Ribose-phosphate pyrophosphokinase 1 (PRPS1) in Homo sapiens (entries 1 to 249 of 998)

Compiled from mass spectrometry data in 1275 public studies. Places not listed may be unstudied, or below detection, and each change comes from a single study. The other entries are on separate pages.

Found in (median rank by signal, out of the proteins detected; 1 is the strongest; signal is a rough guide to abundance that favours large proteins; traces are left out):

brain organoids (Homo sapiens with Oropouche virus) | #120 of 5200 (1 study)
HEK293T cells (Homo sapiens with Severe acute respiratory syndrome coronavirus 2) | #120 of 5200 (1 study)
vertebra bone marrow | #130 of 5400 (1 study)
skull bone marrow | #120 of 4300 (1 study)
pelvis bone marrow | #140 of 5500 (1 study)
myoblasts (Homo sapiens with Zika virus) | #120 of 3300 (1 study)
myoblasts | #120 of 3400 (1 study)
reticulocytes | #71 of 1200 (1 study)
Merkel cell carcinoma xenograft tumor (Homo sapiens with Mus musculus) | #270 of 11000 (1 study)
OPM-2 cells | #240 of 8100 (1 study)
imBMEP-A cells | #170 of 3500 (1 study)
RCC4 cells | #260 of 6300 (1 study)
microglia | #290 of 7200 (1 study)
iPSC-derived midbrain progenitor cells | #280 of 6700 (1 study)
naive T cells | #260 of 5400 (1 study)
NCI-H660 cells | #370 of 9500 (1 study)
blood | #120 of 950 (3 studies, 47 to 220)
stem cell-derived cardiomyocyte aggregates | #240 of 4000 (1 study)
red blood cells | #98 of 650 (6 studies, 49 to 290)
Panc-1 cells | #290 of 5600 (8 studies, middle half 250 to 700)
Huh7 xenograft tumor (Homo sapiens with Mus musculus) | #260 of 4400 (1 study)
bone marrow reticulocytes | #160 of 1700 (1 study)
OECM-1 cells | #330 of 6700 (1 study)
PANC-1 and stellate cell co-culture | #190 of 2200 (1 study)
KCNR cells | #390 of 8700 (1 study)
lens | #120 of 880 (2 studies, 99 to 150)
LP-1 cells | #380 of 8100 (1 study)
memory T cells | #310 of 5500 (1 study)
meibomian gland carcinoma cells | #260 of 3800 (1 study)
NT2-D1 cells | #310 of 4800 (1 study)
prostate cancer organoids | #390 of 7100 (1 study)
articular chondrocytes | #390 of 7200 (1 study)
2-cell embryo | #360 of 6100 (1 study)
MAST109 cells | #440 of 8700 (1 study)
H226 cells | #290 of 3100 (1 study)
Mast97 cells | #500 of 8700 (1 study)
germinal vesicle oocytes | #420 of 6000 (1 study)
WaGa cells (Homo sapiens with Merkel cell polyomavirus) | #350 of 4200 (1 study)
KBM-7 cells | #470 of 7500 (1 study)
pelvis | #410 of 5400 (1 study)
JeKo-1 cells | #430 of 5500 (1 study)
COR-L24 cells | #540 of 8500 (1 study)
LX-2 cells | #500 of 7300 (2 studies, 220 to 790)
neural stem cell spheroids | #310 of 2600 (1 study)
UM-UC-3 cells | #380 of 4100 (2 studies, 310 to 460)
anterior lens capsule | #440 of 5500 (1 study)
lymphoma cell lines | #580 of 9100 (1 study)
brainstem organoids | #330 of 3000 (1 study)
patient-derived glioblastoma cells | #390 of 4100 (1 study)
cultured cancer cells | #560 of 8300 (1 study)
kidney tubular epithelial cells | #590 of 9200 (1 study)
HEK293T cells | #450 of 5300 (46 studies, middle half 280 to 770)
SK-N-BE(2)-C cells | #430 of 4700 (1 study)
skeletal muscle myotubes | #370 of 3400 (2 studies, 340 to 390)
IMR-90 cells | #570 of 7500 (1 study)
H4 neuroglioma cells | #390 of 3500 (1 study)
PSN1 cells | #620 of 8900 (1 study)
dermal fibroblasts | #500 of 5700 (9 studies, middle half 310 to 990)
thrombus | #280 of 1800 (2 studies, 270 to 300)
H9 embryonic stem cells | #460 of 4600 (1 study)
SW620 cells | #560 of 6700 (4 studies, 480 to 900)
A549-ACE2 cells (Homo sapiens with Severe acute respiratory syndrome coronavirus 2) | #520 of 5700 (3 studies, 450 to 2300)
U251 cells | #560 of 6600 (2 studies, 500 to 620)
HCC827 cells | #470 of 4500 (2 studies, 450 to 490)
SEM cells | #640 of 8100 (1 study)
hTERT RPE-1 cells | #600 of 7100 (3 studies, 320 to 2600)
bladder cancer cell lines | #500 of 4900 (1 study)
intervertebral disc | #270 of 1400 (1 study)
A549-ACE2 cells (Homo sapiens with Severe acute respiratory syndrome-related coronavirus) | #540 of 5700 (1 study)
H441 cells | #630 of 7600 (3 studies, 240 to 960)
CA1 region of hippocampus | #530 of 5300 (1 study)
pancreatic stellate cells | #380 of 2600 (2 studies, 360 to 400)
blastocyst | #560 of 5800 (1 study)
cerebral organoids | #580 of 6100 (7 studies, 320 to 1200)
hematopoietic stem cells | #440 of 3500 (1 study)
embryonic stem cells | #630 of 7100 (6 studies, 340 to 2400)
H1975 cells | #420 of 3000 (1 study)
Expi293F cells | #440 of 3400 (1 study)
iPS cells | #440 of 3400 (5 studies, 370 to 960)
conventional CD4+ T cells | #420 of 3000 (1 study)
SK-HEP-1 cells | #460 of 3600 (1 study)
skin mast cells | #420 of 2900 (1 study)
induced regulatory T cells | #460 of 3500 (1 study)
ML-2 cells | #590 of 5800 (1 study)
CD3+ T cells | #430 of 3100 (1 study)
chronic lymphocytic leukemia cells | #480 of 3800 (3 studies, 340 to 2500)
differentiated neural progenitor cells | #610 of 5900 (1 study)
differentiated neurons | #450 of 3200 (1 study)
podocytes | #410 of 2700 (2 studies, 310 to 510)
A549-ACE2 cells | #610 of 5700 (3 studies, 410 to 2100)
MM.1S cells | #610 of 5600 (8 studies, middle half 570 to 880)
teratoma | #480 of 3400 (1 study)
neuroepithelial stem cells | #470 of 3200 (1 study)
BLM cells | #720 of 7700 (1 study)
cartilage | #210 of 620 (1 study)
HAP1 cells | #700 of 7000 (11 studies, middle half 450 to 1700)
regulatory T cells | #470 of 3100 (1 study)
HEK293A cells | #560 of 4400 (1 study)
HD-MB03 cells | #560 of 4300 (2 studies, 300 to 820)
HEK293 cells | #640 of 5500 (46 studies, middle half 390 to 990)
LNCaP AI cells | #700 of 6700 (1 study)
infected red blood cells (Plasmodium falciparum with Homo sapiens) | #380 of 1900 (1 study)
iPSC-derived midbrain dopaminergic neurons | #720 of 6800 (2 studies, 630 to 810)
ARPE-19 cells | #720 of 6600 (2 studies, 300 to 1100)
SIG-M5 cells | #680 of 5800 (1 study)
valve interstitial cells | #780 of 7600 (1 study)
vertebra | #680 of 5700 (1 study)
intervertebral disc (Homo sapiens with Mycobacterium tuberculosis) | #330 of 1400 (1 study)
HMy2.C1R cells | #790 of 7700 (1 study)
LNCaP-abl cells | #390 of 1900 (1 study)
HK-2 cells | #610 of 4600 (2 studies, 520 to 710)
skull | #590 of 4200 (2 studies, 560 to 610)
Ewing sarcoma cells | #780 of 7300 (1 study)
adipose tissue mast cells | #500 of 3000 (1 study)
293T cells | #680 of 5400 (2 studies, 360 to 1000)
GSC456 glioblastoma stem cells | #770 of 7000 (1 study)
iPSC-derived dopaminergic neurons | #870 of 8800 (1 study)
perirhinal cortex | #660 of 4900 (1 study)
A549 cells (Homo sapiens with Influenza A virus) | #790 of 7100 (4 studies, 520 to 2000)
adipose-derived stem cells | #520 of 3100 (1 study)
ABC-1 cells | #540 of 3300 (1 study)
2102Ep cells | #530 of 3200 (1 study)
entorhinal cortex | #660 of 4800 (1 study)
ReN-derived astrocytes | #460 of 2300 (1 study)
induced pluripotent stem cells | #790 of 7000 (20 studies, middle half 610 to 1100)
T-ALL cells | #660 of 4800 (2 studies, 610 to 710)
H4 cells | #680 of 5100 (1 study)
SK-MEL-147 cells | #850 of 8000 (1 study)
retina | #610 of 4100 (2 studies, 450 to 770)
A549 cells (Homo sapiens with Influenza B virus) | #700 of 5300 (1 study)
HMC3 cells | #860 of 8100 (2 studies, 150 to 1600)
LPS141 cells | #780 of 6600 (1 study)
OCI cells | #520 of 2900 (1 study)
GAMG cells | #810 of 7000 (2 studies, 730 to 890)
AC16 cells | #780 of 6500 (2 studies, 390 to 1200)
PL-21 cells | #740 of 5700 (1 study)
dental pulp stem cells | #660 of 4400 (1 study)
white matter | #550 of 3100 (4 studies, 250 to 1500)
hepatic stellate cells | #800 of 6400 (1 study)
TT cells | #900 of 8100 (1 study)
LN-18 cells | #480 of 2300 (1 study)
SW480 cells | #840 of 6900 (7 studies, 510 to 3000)
activated CD4+ T cells | #590 of 3400 (1 study)
A549 cells (Homo sapiens with Human adenovirus C serotype 5) | #760 of 5600 (1 study)
NLF cells | #600 of 3600 (1 study)
KG-1 cells | #790 of 6000 (1 study)
MRC-5 cells (Homo sapiens with Simian adenovirus Y25 with Severe acute respiratory syndrome coronavirus 2) | #780 of 5900 (1 study)
KM12SM cells | #830 of 6700 (1 study)
NBL-S cells | #640 of 3900 (1 study)
H460 cells | #710 of 4800 (2 studies, 620 to 790)
Ramos cells | #690 of 4500 (5 studies, 530 to 750)
LUHMES cells | #710 of 4700 (2 studies, 400 to 1000)
RS4;11 cells | #790 of 5800 (1 study)
H1299 cells | #880 of 7300 (3 studies, 250 to 2700)
bone marrow mesenchymal stromal cells | #790 of 5800 (1 study)
C1R cells | #500 of 2200 (1 study)
gastric tumor tissue immune cells | #420 of 1600 (1 study)
SUIT-2 cells | #500 of 2300 (2 studies, 490 to 510)
THP-1 cells (Homo sapiens with Semliki Forest virus) | #740 of 4900 (1 study)
RPE1 cells | #710 of 4600 (3 studies, 560 to 1300)
THP-1 macrophages | #730 of 4800 (8 studies, middle half 600 to 1200)
oocytes | #460 of 1900 (1 study)
cortical organoids | #730 of 4800 (5 studies, 580 to 800)
293T cells (Homo sapiens with Severe acute respiratory syndrome coronavirus 2) | #920 of 7600 (1 study)
LNCaP cells | #830 of 6100 (6 studies, 420 to 1600)
thymus | #590 of 3100 (1 study)
melanoma | #910 of 7300 (3 studies, 840 to 1300)
substantia nigra | #740 of 4800 (3 studies, 550 to 1000)
HMEC-1 cells | #620 of 3300 (1 study)
SCaBER cells | #780 of 5400 (1 study)
Mono-Mac-6 cells | #820 of 6000 (1 study)
RKO cells | #770 of 5200 (9 studies, middle half 710 to 990)
cerebral cortex | #790 of 5500 (5 studies, 520 to 1400)
frontal cortex | #660 of 3700 (4 studies, 570 to 840)
LM3 cells | #780 of 5300 (1 study)
VM-Cub-1 cells | #530 of 2400 (1 study)
olfactory bulb | #590 of 3000 (2 studies, 410 to 780)
pluripotent stem cells | #810 of 5600 (1 study)
neural stem cells | #990 of 8400 (2 studies, 800 to 1200)
UT-7 cells | #830 of 5900 (1 study)
myotubes | #660 of 3700 (2 studies, 260 to 1100)
143B cells | #730 of 4500 (1 study)
SET-2 cells | #840 of 5900 (1 study)
hippocampus | #710 of 4200 (3 studies, 510 to 1200)
umbilical cord blood | #510 of 2200 (1 study)
CD34+ hematopoietic stem/progenitor cells | #920 of 7000 (1 study)
ventricular zone | #560 of 2600 (1 study)
midbrain organoids | #730 of 4400 (2 studies, 630 to 830)
NCI-H1975 cells | #820 of 5500 (2 studies, 350 to 1300)
jejunal enteroids | #910 of 6700 (1 study)
HK-2 cells (Homo sapiens with Severe acute respiratory syndrome coronavirus 2) | #730 of 4300 (1 study)
skin fibroblasts | #700 of 3900 (10 studies, middle half 550 to 840)
K562 cells | #870 of 6100 (21 studies, middle half 590 to 1100)
WI-38 cells | #560 of 2500 (1 study)
premotor cortex | #680 of 3700 (1 study)
PL45 cells | #560 of 2500 (1 study)
PLB-985 cells | #860 of 5900 (1 study)
prostate cancer cells | #1000 of 8400 (2 studies, 700 to 1400)
NCI-H2030 cells | #840 of 5600 (2 studies, 790 to 900)
786-O cells | #460 of 1600 (3 studies, 74 to 520)
KG-1a cells | #880 of 6000 (1 study)
trophectoderm-like cells | #1100 of 8600 (1 study)
CD8+ CAR-T cells | #910 of 6400 (1 study)
SH-SY5Y cells | #960 of 7100 (16 studies, middle half 730 to 1300)
DLD-1 cells | #1100 of 8900 (3 studies, 880 to 6000)
SW480 and SW620 cells | #700 of 3700 (1 study)
brainstem | #730 of 4000 (1 study)
SKOV3-IP1 cells | #910 of 6300 (1 study)
T2 cells | #790 of 4700 (1 study)
AsPC-1 cells | #730 of 4000 (3 studies, 630 to 3700)
SKM-1 cells | #900 of 6000 (1 study)
NCH82 cells | #590 of 2600 (1 study)
N/TERT keratinocytes | #800 of 4700 (1 study)
A549 cells | #920 of 6300 (27 studies, middle half 730 to 1200)
Huh7 cells (Homo sapiens with SARS coronavirus) | #940 of 6500 (1 study)
induced neurons | #960 of 6700 (4 studies, 690 to 1300)
EOL-1 cells | #900 of 5900 (1 study)
A549 cells (Homo sapiens with Simian adenovirus Y25 with Severe acute respiratory syndrome coronavirus 2) | #940 of 6400 (1 study)
high-grade glioma | #790 of 4600 (1 study)
dorsolateral prefrontal cortex | #630 of 2800 (1 study)
sonicate fluid | #620 of 2700 (1 study)
HFE145 cells | #580 of 2400 (1 study)
iPSC-derived cardiomyocytes | #930 of 6200 (5 studies, 440 to 2100)
Hs68 cells | #400 of 1200 (1 study)
hTERT-BJ-5ta fibroblasts | #570 of 2300 (1 study)
mesenchymal stem cells | #940 of 6300 (3 studies, 800 to 2400)
CD34+ bone marrow cells | #760 of 4100 (1 study)
iPSC-derived cardiac cells | #980 of 6800 (1 study)
iPSC-derived myoblasts | #900 of 5700 (1 study)
Tig120 fibroblasts | #700 of 3500 (1 study)
OCI-AML5 cells | #920 of 5900 (1 study)
SK-N-BE(2) cells | #980 of 6600 (2 studies, 880 to 1100)
SW1710 cells | #610 of 2500 (1 study)
naive B cells | #700 of 3300 (2 studies, 450 to 940)
Jurkat cells | #930 of 5900 (18 studies, middle half 560 to 1600)
MKN45 cells | #600 of 2400 (1 study)
cardiac microtissue | #700 of 3300 (1 study)
Hs 766T cells | #600 of 2400 (2 studies, 560 to 640)
SF188 cells | #640 of 2800 (1 study)
blood neutrophils | #770 of 4000 (7 studies, 680 to 1200)
SaOS-2 cells | #1000 of 7000 (1 study)
cerebellum | #730 of 3500 (4 studies, 370 to 1500)
pancreatic cancer cells | #1000 of 7000 (2 studies, 260 to 1800)
mural thrombus | #520 of 1700 (1 study)
Ewing sarcoma xenograft tumors (Homo sapiens with Mus musculus) | #930 of 5600 (1 study)
MM6 cells | #960 of 5900 (1 study)
MRC-5 cells | #960 of 5900 (1 study)
iPSC-derived cortical neurons | #930 of 5500 (2 studies, 400 to 1500)
cardiac organoids | #890 of 5000 (2 studies, 800 to 980)